KLHDC2 (Kelch domain-containing protein 2) in Homo sapiens

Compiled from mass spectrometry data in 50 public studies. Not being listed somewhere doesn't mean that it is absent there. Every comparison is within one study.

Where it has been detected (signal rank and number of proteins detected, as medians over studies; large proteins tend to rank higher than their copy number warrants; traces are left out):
* D283 Med cells; rank 4900 of 9600 (1 study)
* HEK293 cells; rank 4900 of 8200 (4 studies, 3900 to 5200)
* LM2 cells; rank 4700 of 7400 (1 study)
* mesangial cells; rank 4500 of 6800 (1 study)
* HEK293T cells; rank 4900 of 7600 (3 studies, 4900 to 5600)
* PC-3 cells; rank 5400 of 9000 (1 study)
* IMR-90 cells; rank 5000 of 7500 (1 study)
* A549 cells; rank 5300 of 7800 (2 studies, 5000 to 5500)
* trophectoderm-like cells; rank 5600 of 8600 (1 study)
* HepG2 cells; rank 5400 of 7700 (3 studies, 4400 to 5500)
* SH-SY5Y cells; rank 6200 of 9400 (1 study)
* LNCaP cells; rank 6200 of 8800 (1 study)
* MDA-MB-468 cells; rank 7100 of 11000 (1 study)
* 1321N1 cells; rank 7400 of 11000 (1 study)

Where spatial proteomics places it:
* cytosol (UniProt gives nucleus); NCI-H2009 cells, HEK293 cells
* cytosol, including cytoskeleton (UniProt gives nucleus); HCC827 cells, U251 cells

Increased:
* MLN4924 (2 µM, 6 h) vs DMSO — human HEK293T cells — 1.9x (n=3)
* MLN4924 (2 µM, 24 h) vs DMSO — human HEK293T cells — 2.5x (n=3)
* chronic heat stress 39 °C for 1 day vs 37 °C, wild type — human HEK293T cells — 1.9x (n=3)
* MG132 (from 2 h after infection) vs no MG132, in vaccinia virus infection at 12 h — human HFFF-TERT fibroblasts — 1.8x (n=3)
* long-term estrogen-deprived (LTED) vs parental, both serum-starved and unstimulated — human MCF7 breast cancer cells — 2.5x (n=3)
* long-term estrogen-deprived (LTED) cells in their own estrogen-free medium vs parental cells in normal medium — human MCF7 breast cancer cells — 2.1x (n=3)
* long-term estrogen deprivation vs parental regular medium — human MCF7 breast cancer cells — 2.3x (n=3)
* PC3 prostate cancer cells vs benign RWPE-1 cells, both in MEM — human PC3 prostate cancer cells vs human RWPE-1 benign prostate epithelial cells — 1.7x (n=3)

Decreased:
* A. baumannii outer membrane vesicles (100 μg/ml, 3 h) vs PBS — human A549 lung epithelial cells — 1.7x (n=5)
* influenza A virus infection (18 h) vs mock — human A549 cells — 2x (n=3)
* SARS-CoV-2 infection (24 h) vs uninfected — human A549-ACE2 cells — 1.3x (n=2)
* ancestral SARS-CoV-2 (3 days) vs not infected — human Calu-3 lung adenocarcinoma cells — 1.3x (n=3)
* alpha variant SARS-CoV-2 (3 days) vs not infected — human Calu-3 lung adenocarcinoma cells — 1.4x (n=3)
* cortical organoids (IDMA medium) vs undifferentiated iPSCs — 10-week cortical organoids differentiated from human induced pluripotent stem cells vs human induced pluripotent stem cells (UCLiOO017-A-1 line) — quantified only in iPSC (n=3)
* FBL knockdown vs scrambled control, 48 h — cultured human cells — 1.3x (n=3)
* CB039 (24 h) vs DMSO — human HCT-116 colon cancer cells — 2.8x (n=4)
* hypoxia (1% O2, 1 week) vs normoxia (21% O2) — human HEK293 wild-type cells — quantified only in Normoxia (n=3)
* doxycycline-induced SPG7 E409Q vs uninduced (DMSO) — human HEK cells with inducible His-tagged SPG7 — 1.9x (n=5)
* DMAC1 knockout vs wild type — human HEK293T cells — quantified only in wild type (n=3)
* NDUFAF4 knockout vs wild type — human HEK293T cells — 1.6x (n=3)
* acetaminophen plus interleukin-6 vs interleukin-6 alone — human HepG2 hepatoma cells — 1.6x (n=3)
* MVA infection (12 h) vs mock-infected — human HFFF-TERT telomerase-immortalised foreskin fibroblasts — 1.9x (n=2)
* MVA infection (18 h) vs mock-infected — human HFFF-TERT telomerase-immortalised foreskin fibroblasts — 2.2x (n=2)
* MVA infection with cytosine arabinoside (18 h) vs mock-infected — human HFFF-TERT telomerase-immortalised foreskin fibroblasts — 1.9x (n=2)
* DMAG-17 (3 days) vs untreated — proliferative early-passage human IMR90 lung fibroblasts — 2.4x (n=3)
* day 4 vs day 0 of neuronal differentiation — H9 human embryonic stem cells differentiating into induced neurons by NGN2 induction — 1.4x (n=2)
* day 6 vs day 0 of neuronal differentiation — H9 human embryonic stem cells differentiating into induced neurons by NGN2 induction — 1.5x (n=2)
* day 8 vs day 0 of neuronal differentiation — H9 human embryonic stem cells differentiating into induced neurons by NGN2 induction — 1.5x (n=2)
* day 10 vs day 0 of neuronal differentiation — H9 human embryonic stem cells differentiating into induced neurons by NGN2 induction — 1.5x (n=2)
* day 12 vs day 0 of neuronal differentiation — H9 human embryonic stem cells differentiating into induced neurons by NGN2 induction — 1.7x (n=2)
* day 17 of differentiation vs day 0 — human induced pluripotent stem cells differentiated into keratinocytes in culture — 2x (n=5)
* H1N1 (MOI 5, 48 h) vs mock infection — human iPSC-derived (KOLF2.1J) neurons differentiated for 21 days — 2.3x (n=3)
* IFN-γ (48 h) vs no IFN-γ, both with negative control siRNA — human NCI-H1944 lung adenocarcinoma cells — 1.4x (n=3)
* IFN-γ (24 h) vs no IFN-γ, both with PTP4A1 siRNA — human NCI-H1944 lung adenocarcinoma cells — 1.3x (n=3)
* compound T (48 h) vs DMSO — human PC3 cells — 2.5x (n=3)
* 10 µM TBBPA vs DMSO (8 days) — in vitro differentiated human SGBS adipocytes — 1.7x (n=4)
* retinoic acid in 10% FBS for 6 days vs undifferentiated — human SH-SY5Y neuroblastoma cells — 2.5x (n=3)
* retinoic acid then retinoic acid plus TPA in 10% FBS for 6 days vs undifferentiated — human SH-SY5Y neuroblastoma cells — 2.9x (n=3)
* retinoic acid in 3% FBS for 6 days vs undifferentiated — human SH-SY5Y neuroblastoma cells — 2.9x (n=3)
* differentiation for 10 days vs undifferentiated, wild type — human SH-SY5Y neuroblastoma cells — 1.6x (n=3)
* acidic pH 6.4 vs pH 7.4, both in hypoxia — human SW1222 colorectal cancer cells — 1.6x (n=3)

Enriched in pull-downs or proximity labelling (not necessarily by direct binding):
* 3xFLAG-AMBRA1 pull-down vs 3xFLAG alone, both with pevonedistat — anti-FLAG pull-downs from human BT-16 atypical teratoid rhabdoid tumor cells — 4.5x (n=5)
* 3xFLAG-AMBRA1 pull-down vs 3xFLAG alone, both with pevonedistat — anti-FLAG pull-downs from human CHLA-06 atypical teratoid rhabdoid tumor cells — 2.7x (n=5)
* 3xFLAG-AMBRA1 pull-down vs 3xFLAG alone, both with pevonedistat — anti-FLAG pull-downs from human CHLA-266 atypical teratoid rhabdoid tumor cells — 9.7x (n=5)
* ubiquitin pull-down vs empty beads — Strep-Tactin pull-downs from human HEK293T cell lysate — quantified only in ubiquitin (n=3)
* FLAG-STREP-Elongin-C/MYC-Elongin-B pull-down vs FLAG-STREP empty vector pull-down — anti-FLAG/STREP affinity purifications from human HEK293T cells — quantified only in Elongin-C bait (n=3)
* NEDD8 bait vs empty beads — affinity enrichments from human SH-SY5Y cell extracts — quantified only in NEDD8 (n=3)